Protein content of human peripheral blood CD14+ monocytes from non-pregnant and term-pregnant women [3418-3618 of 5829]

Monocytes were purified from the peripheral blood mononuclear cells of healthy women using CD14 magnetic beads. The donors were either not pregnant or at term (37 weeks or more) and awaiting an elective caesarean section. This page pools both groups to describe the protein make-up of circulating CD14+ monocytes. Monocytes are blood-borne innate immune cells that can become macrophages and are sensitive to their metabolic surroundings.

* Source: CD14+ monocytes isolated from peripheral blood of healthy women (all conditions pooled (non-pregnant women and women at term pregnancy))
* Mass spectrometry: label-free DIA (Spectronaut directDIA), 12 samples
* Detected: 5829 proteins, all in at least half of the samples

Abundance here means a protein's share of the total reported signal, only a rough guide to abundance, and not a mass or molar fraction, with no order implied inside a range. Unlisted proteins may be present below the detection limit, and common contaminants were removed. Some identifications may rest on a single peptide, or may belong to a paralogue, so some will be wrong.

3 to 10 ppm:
* AAAS, Aladin [Q9NRG9]
* ACOT13, Acyl-coenzyme A thioesterase 13 [Q9NPJ3]
* ADO, 2-aminoethanethiol dioxygenase [Q96SZ5]
* AGO2, Protein argonaute-2 [Q9UKV8]
* AGPAT5, 1-acyl-sn-glycerol-3-phosphate acyltransferase epsilon [Q9NUQ2]
* ALDH18A1, Delta-1-pyrroline-5-carboxylate synthase [P54886]
* ALDH1L2, Mitochondrial 10-formyltetrahydrofolate dehydrogenase [Q3SY69]
* APOO, MICOS complex subunit MIC26 [Q9BUR5]
* ARAP2, Arf-GAP with Rho-GAP domain, ANK repeat and PH domain-containing protein 2 [Q8WZ64]
* ARHGEF40, Rho guanine nucleotide exchange factor 40 [Q8TER5]
* ATAD3B, ATPase family AAA domain-containing protein 3B [Q5T9A4]
* ATG5, Autophagy protein 5 [Q9H1Y0]
* ATL2, Atlastin-2 [Q8NHH9]
* BABAM1, BRISC and BRCA1-A complex member 1 [Q9NWV8]
* BCKDHA, 2-oxoisovalerate dehydrogenase subunit alpha, mitochondrial [P12694]
* BLOC1S5, Biogenesis of lysosome-related organelles complex 1 subunit 5 [Q8TDH9]
* BPNT2, Golgi-resident adenosine 3',5'-bisphosphate 3'-phosphatase [Q9NX62]
* BRIX1, Ribosome biogenesis protein BRX1 homolog [Q8TDN6]
* BRK1, Protein BRICK1 [Q8WUW1]
* BTD, Biotinidase [P43251]
* C8orf82, UPF0598 protein C8orf82 [Q6P1X6]
* C9orf72, Guanine nucleotide exchange factor C9orf72 [Q96LT7]
* CAGE1, Cancer-associated gene 1 protein [Q8TC20]
* CARD16, Caspase recruitment domain-containing protein 16 [Q5EG05]
* CARD6, Caspase recruitment domain-containing protein 6 [Q9BX69]
* CASP6, Caspase-6 [P55212]
* CCDC12, Coiled-coil domain-containing protein 12 [Q8WUD4]
* CD300E, CMRF35-like molecule 2 [Q496F6]
* CD58, Lymphocyte function-associated antigen 3 [P19256]
* CDK9, Cyclin-dependent kinase 9 [P50750]
* CHM, Rab proteins geranylgeranyltransferase component A 1 [P24386]
* CLEC4D, C-type lectin domain family 4 member D [Q8WXI8]
* CLEC5A, C-type lectin domain family 5 member A [Q9NY25]
* CLNS1A, Methylosome subunit pICln [P54105]
* CLPTM1, Putative lipid scramblase CLPTM1 [O96005]
* CNOT7, CCR4-NOT transcription complex subunit 7 [Q9UIV1]
* COMMD7, COMM domain-containing protein 7 [Q86VX2]
* CPD, Carboxypeptidase D [O75976]
* CYB561D2, Transmembrane reductase CYB561D2 [O14569]
* DAPK1, Death-associated protein kinase 1 [P53355]
* DHX38, Pre-mRNA-splicing factor ATP-dependent RNA helicase PRP16 [Q92620]
* DHX8, ATP-dependent RNA helicase DHX8 [Q14562]
* DNAJA4, DnaJ homolog subfamily A member 4 [Q8WW22]
* DNAJC2, DnaJ homolog subfamily C member 2 [Q99543]
* DTD1, D-aminoacyl-tRNA deacylase 1 [Q8TEA8]
* DYNLRB1, Dynein light chain roadblock-type 1 [Q9NP97]
* ERBIN, Erbin [Q96RT1]
* ERGIC3, Endoplasmic reticulum-Golgi intermediate compartment protein 3 [Q9Y282]
* EXOSC3, Exosome complex component RRP40 [Q9NQT5]
* FAM162A, Protein FAM162A [Q96A26]
* FAM98A, Protein FAM98A [Q8NCA5]
* FHIP2A, FHF complex subunit HOOK interacting protein 2A [Q5W0V3]
* FKBP1B, Peptidyl-prolyl cis-trans isomerase FKBP1B [P68106]
* FYCO1, FYVE and coiled-coil domain-containing protein 1 [Q9BQS8]
* GALK2, N-acetylgalactosamine kinase [Q01415]
* GCHFR, GTP cyclohydrolase 1 feedback regulatory protein [P30047]
* GFER, FAD-linked sulfhydryl oxidase ALR [P55789]
* GK, Glycerol kinase [P32189]
* GLA, Alpha-galactosidase A [P06280]
* GLS, Glutaminase kidney isoform, mitochondrial [O94925]
* GNPAT, Dihydroxyacetone phosphate acyltransferase [O15228]
* GOLGA5, Golgin subfamily A member 5 [Q8TBA6]
* GOLGA7, Golgin subfamily A member 7 [Q7Z5G4]
* GOSR2, Golgi SNAP receptor complex member 2 [A0A1W2PPG1]
* GPD1L, Glycerol-3-phosphate dehydrogenase 1-like protein [Q8N335]
* GRSF1, G-rich sequence factor 1 [Q12849]
* GSTZ1, Maleylacetoacetate isomerase [A0A0C4DFM0]
* GTF3C4, General transcription factor 3C polypeptide 4 [Q9UKN8]
* GTF3C5, General transcription factor 3C polypeptide 5 [Q9Y5Q8]
* GTPBP4, GTP-binding protein 4 [Q9BZE4]
* H2BC1, Histone H2B type 1-A [Q96A08]
* HSPA14, Heat shock 70 kDa protein 14 [Q0VDF9]
* HSPA6, Heat shock 70 kDa protein 6 [P17066]
* IGHMBP2, DNA-binding protein SMUBP-2 [P38935]
* IGSF6, Immunoglobulin superfamily member 6 [O95976]
* IL1RAP, Interleukin-1 receptor accessory protein [Q9NPH3]
* INTS13, Integrator complex subunit 13 [Q9NVM9]
* IPO11, Importin-11 [Q9UI26]
* KIAA2013, Uncharacterized protein KIAA2013 [Q8IYS2]
* KIN, DNA/RNA-binding protein KIN17 [O60870]
* LEO1, RNA polymerase-associated protein LEO1 [Q8WVC0]
* LGALS3BP, Galectin-3-binding protein [Q08380]
* LITAF, Lipopolysaccharide-induced tumor necrosis factor-alpha factor [Q99732]
* LMF2, Lipase maturation factor 2 [Q9BU23]
* LRRC57, Leucine-rich repeat-containing protein 57 [Q8N9N7]
* MAP4, Microtubule-associated protein 4 [P27816]
* MAP4K1, Mitogen-activated protein kinase kinase kinase kinase 1 [Q92918]
* MBD2, Methyl-CpG-binding domain protein 2 [Q9UBB5]
* MCRIP1, Mapk-regulated corepressor-interacting protein 1 [C9JLW8]
* MDC1, Mediator of DNA damage checkpoint protein 1 [Q14676]
* METTL14, N(6)-adenosine-methyltransferase non-catalytic subunit METTL14 [Q9HCE5]
* MFN2, Mitofusin-2 [O95140]
* MICOS13, MICOS complex subunit MIC13 [Q5XKP0]
* MICU1, Calcium uptake protein 1, mitochondrial [Q9BPX6]
* MMAB, Corrinoid adenosyltransferase MMAB [Q96EY8]
* MORF4L1, Mortality factor 4-like protein 1 [B3KTM8]
* MRPL20, Large ribosomal subunit protein bL20m [Q9BYC9]
* MRPL23, Large ribosomal subunit protein uL23m [Q16540]
* MRPL28, Large ribosomal subunit protein bL28m [Q13084]
* MRPL39, Large ribosomal subunit protein mL39 [Q9NYK5]
* MRPL49, Large ribosomal subunit protein mL49 [Q13405]
* MRPL58, Large ribosomal subunit protein mL62 [Q14197]
* MRPS10, Small ribosomal subunit protein uS10m [P82664]
* MRPS15, Small ribosomal subunit protein uS15m [P82914]
* MRPS18B, Small ribosomal subunit protein mS40 [Q9Y676]
* MRPS31, Small ribosomal subunit protein mS31 [Q92665]
* MRPS5, Small ribosomal subunit protein uS5m [P82675]
* MT-CO3, Cytochrome c oxidase subunit 3 [P00414]
* MTHFR, Methylenetetrahydrofolate reductase (NADPH) [P42898]
* MTMR3, Phosphatidylinositol-3,5-bisphosphate 3-phosphatase MTMR3 [Q13615]
* MTX1, Metaxin-1 [Q13505]
* NAAA, N-acylethanolamine-hydrolyzing acid amidase [Q02083]
* NARS2, Asparaginyl-tRNA synthetase [Q96I59]
* NELFA, Negative elongation factor A [Q9H3P2]
* NENF, Neudesin [Q9UMX5]
* NFE2, Transcription factor NF-E2 45 kDa subunit [Q16621]
* NFIC, Nuclear factor 1 C-type [P08651]
* NFKB2, Nuclear factor NF-kappa-B p100 subunit [Q00653]
* NOP9, Nucleolar protein 9 [Q86U38]
* NUB1, NEDD8 ultimate buster 1 [Q9Y5A7]
* NUDT3, Diphosphoinositol polyphosphate phosphohydrolase 1 [O95989]
* NUP153, Nuclear pore complex protein Nup153 [P49790]
* OARD1, ADP-ribose glycohydrolase OARD1 [Q9Y530]
* ODF2, Outer dense fiber protein 2 [Q5BJF6]
* OS9, Protein OS-9 [Q13438]
* OSTM1, Osteopetrosis-associated transmembrane protein 1 [Q86WC4]
* OXA1L, Mitochondrial inner membrane protein OXA1L [Q15070]
* P4HA1, Prolyl 4-hydroxylase subunit alpha-1 [P13674]
* PIGK, GPI-anchor transamidase [Q92643]
* PLA2G15, Lysosomal phospholipase A and acyltransferase [Q8NCC3]
* PLD1, Phospholipase D1 [Q13393]
* PLSCR3, Phospholipid scramblase 3 [Q9NRY6]
* PNKD, Probable thioesterase PNKD [Q8N490]
* POLB, DNA polymerase beta [P06746]
* POLD2, DNA polymerase delta subunit 2 [P49005]
* PPP1R12C, Protein phosphatase 1 regulatory subunit 12C [Q9BZL4]
* PRKCA, Protein kinase C alpha type [P17252]
* PSMB5, Proteasome subunit beta type-5 [P28074]
* PZP, Pregnancy zone protein [P20742]
* QRICH1, Transcriptional regulator QRICH1 [Q2TAL8]
* RAB33B, Ras-related protein Rab-33B [Q9H082]
* RBMS1, RNA-binding motif, single-stranded-interacting protein 1 [P29558]
* RBMXL1, RNA binding motif protein, X-linked-like-1 [Q96E39]
* RETREG3, Reticulophagy regulator 3 [Q86VR2]
* RHBDF2, Inactive rhomboid protein 2 [Q6PJF5]
* RUFY3, Protein RUFY3 [Q7L099]
* SCLY, Selenocysteine lyase [Q96I15]
* SCRN2, Secernin-2 [Q96FV2]
* SELL, L-selectin [P14151]
* SH3BP2, SH3 domain-binding protein 2 [P78314]
* SHPK, Sedoheptulokinase [Q9UHJ6]
* SIDT2, SID1 transmembrane family member 2 [Q8NBJ9]
* SIGLEC10, Sialic acid-binding Ig-like lectin 10 [Q96LC7]
* SIGLEC8, Sialic acid-binding Ig-like lectin 8 [Q9NYZ4]
* SIRPB2, Signal-regulatory protein beta-2 [Q5JXA9]
* SLC25A13, Electrogenic aspartate/glutamate antiporter SLC25A13, mitochondrial [Q9UJS0]
* SMNDC1, Survival of motor neuron-related-splicing factor 30 [O75940]
* SNX15, Sorting nexin-15 [Q9NRS6]
* SPAG7, Sperm-associated antigen 7 [O75391]
* SPARC, SPARC [P09486]
* SSU72, RNA polymerase II subunit A C-terminal domain phosphatase SSU72 [Q9NP77]
* STARD9, StAR-related lipid transfer protein 9 [Q9P2P6]
* STX5, Syntaxin-5 [Q13190]
* SUDS3, Sin3 histone deacetylase corepressor complex component SDS3 [Q9H7L9]
* SUMF1, Formylglycine-generating enzyme [Q8NBK3]
* TBC1D24, TBC1 domain family member 24 [Q9ULP9]
* TCEAL3, Transcription elongation factor A protein-like 3 [Q969E4]
* TFRC, Transferrin receptor protein 1 [P02786]
* TGOLN2, Trans-Golgi network integral membrane protein 2 [O43493]
* THOC7, THO complex subunit 7 [Q6I9Y2]
* TMEM120A, Transmembrane protein 120A [Q9BXJ8]
* TMEM179B, Transmembrane protein 179B [Q7Z7N9]
* TMLHE, Trimethyllysine dioxygenase, mitochondrial [Q9NVH6]
* TP53I3, Quinone oxidoreductase PIG3 [Q53FA7]
* TPCN1, Two pore channel protein 1 [Q9ULQ1]
* TRABD, TraB domain-containing protein [Q9H4I3]
* TRAPPC6B, Trafficking protein particle complex subunit 6B [Q86SZ2]
* TRIM33, E3 ubiquitin-protein ligase TRIM33 [Q9UPN9]
* TRIM4, E3 ubiquitin-protein ligase TRIM4 [Q9C037]
* TRMT6, tRNA (adenine(58)-N(1))-methyltransferase non-catalytic subunit TRM6 [Q9UJA5]
* TUBB3, Tubulin beta-3 chain [Q13509]
* TUBGCP2, Gamma-tubulin complex component 2 [Q9BSJ2]
* TYK2, Non-receptor tyrosine-protein kinase TYK2 [P29597]
* UBE4B, Ubiquitin conjugation factor E4 B [O95155]
* UBR1, E3 ubiquitin-protein ligase UBR1 [Q8IWV7]
* UBXN4, UBX domain-containing protein 4 [Q92575]
* USF2, Upstream stimulatory factor 2 [Q15853]
* VIPAS39, Spermatogenesis-defective protein 39 homolog [Q9H9C1]
* VMA12, Vacuolar ATPase assembly protein VMA12 [Q8N511]
* VTN, Vitronectin [P04004]
* WBP11, WW domain-binding protein 11 [Q9Y2W2]
* WDR3, WD repeat-containing protein 3 [Q9UNX4]
* WDR45, WD repeat domain phosphoinositide-interacting protein 4 [Q9Y484]
* WDR48, WD repeat-containing protein 48 [Q8TAF3]
* WIPI2, WD repeat domain phosphoinositide-interacting protein 2 [Q9Y4P8]
* XPO5, Exportin-5 [Q9HAV4]
* YIF1B, Protein YIF1B [Q5BJH7]
* YIPF4, Protein YIPF4 [Q9BSR8]
* ZC3H18, Zinc finger CCCH domain-containing protein 18 [Q86VM9]
* ZDHHC20, Palmitoyltransferase ZDHHC20 [Q5W0Z9]
* ZRANB2, Zinc finger Ran-binding domain-containing protein 2 [O95218]